PE O-16:0_20:2

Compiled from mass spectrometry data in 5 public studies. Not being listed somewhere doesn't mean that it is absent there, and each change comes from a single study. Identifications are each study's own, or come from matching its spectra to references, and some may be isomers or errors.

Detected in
- 17CM98 cells (Canis lupus familiaris)  1 study
- Abram cells (Canis lupus familiaris)  1 study
- Angus cells (Canis lupus familiaris)  1 study
- Bliley cells (Canis lupus familiaris)  1 study
- C2 cells (Canis lupus familiaris)  1 study
- CML10C2 cells (Canis lupus familiaris)  1 study
- CML6M cells (Canis lupus familiaris)  1 study
- CMT12 cells (Canis lupus familiaris)  1 study
- CMT27 cells (Canis lupus familiaris)  1 study
- CTAC cells (Canis lupus familiaris)  1 study
- Cindy-HSA cells (Canis lupus familiaris)  1 study
- D17 cells (Canis lupus familiaris)  1 study
- DH82 cells (Canis lupus familiaris)  1 study
- Den-HSA cells (Canis lupus familiaris)  1 study
- Gracie cells (Canis lupus familiaris)  1 study
- HMPOS cells (Canis lupus familiaris)  1 study
- Jones cells (Canis lupus familiaris)  1 study
- Kinsey cells (Canis lupus familiaris)  1 study
- McKinley cells (Canis lupus familiaris)  1 study
- Moresco cells (Canis lupus familiaris)  1 study
- OS24 cells (Canis lupus familiaris)  1 study
- OSA8 cells (Canis lupus familiaris)  1 study
- PARKS cells (Canis lupus familiaris)  1 study
- SB cells (Canis lupus familiaris)  1 study
- STSA-1 cells (Canis lupus familiaris)  1 study
- Tyler1 cells (Canis lupus familiaris)  1 study
- Tyler2 cells (Canis lupus familiaris)  1 study
- Yamane cells (Canis lupus familiaris)  1 study
- MCF-7 cells (Homo sapiens)  1 study
- A549 cells (Homo sapiens)  1 study
- bone marrow-derived macrophages (Mus musculus)  1 study
- liver (Mus musculus)  1 study

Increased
- bone marrow-derived macrophages from male C57BL/6J mice; TLR2 ligand (48 h) vs untreated: 2.1× (n=4)
- bone marrow-derived macrophages from male C57BL/6J mice; TLR7 ligand (48 h) vs untreated: 3.3× (n=4)
- bone marrow-derived macrophages from male C57BL/6J mice; TLR9 ligand (48 h) vs untreated: 3.3× (n=4)
- bone marrow-derived macrophages from male C57BL/6J mice; TLR2 ligand (48 h) vs no ligand, both preloaded with acetylated LDL: 1.6× (n=4); this study has 2 more such comparisons
- bone marrow-derived macrophages differentiated in culture from C57BL/6J mice; TLR2 ligand (48 h) vs untreated: 2× (n=4)
- bone marrow-derived macrophages differentiated in culture from C57BL/6J mice; TLR7 ligand (48 h) vs untreated: 2.7× (n=4)
- bone marrow-derived macrophages differentiated in culture from C57BL/6J mice; TLR9 ligand (48 h) vs untreated: 2× (n=4)
- bone marrow-derived macrophages from C57BL/6J mice; TLR2 ligand (48 h) vs untreated, wild type: 1.6× (n=4)
- bone marrow-derived macrophages from C57BL/6J mice; TLR2 ligand (48 h) vs untreated, TRIF knockout: 1.6× (n=4)
- bone marrow-derived macrophages from C57BL/6J mice; TLR3 ligand (48 h) vs untreated, TRIF knockout: 2.3× (n=4)
- bone marrow-derived macrophages from C57BL/6J mice; TLR2 ligand (48 h) vs untreated: 1.5× (n=4)
- bone marrow-derived macrophages from C57BL/6J mice; TLR9 ligand (48 h) vs untreated: 1.5× (n=4)
- liver of adult male mice; chronic 10% CCl4 vs olive oil control: 1.7× (n=6)
- liver of adult male mice; acute 5% CCl4 vs olive oil control: 2.3× (n=6)

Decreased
- bone marrow-derived macrophages differentiated in culture from C57BL/6J mice; TLR3 ligand (24 h) vs untreated: 1.8× (n=4)
- bone marrow-derived macrophages differentiated in culture from C57BL/6J mice; TLR4 ligand (24 h) vs untreated: 1.5× (n=4)
- bone marrow-derived macrophages differentiated in culture from C57BL/6J mice; TLR3 ligand (48 h) vs untreated: 2.1× (n=4)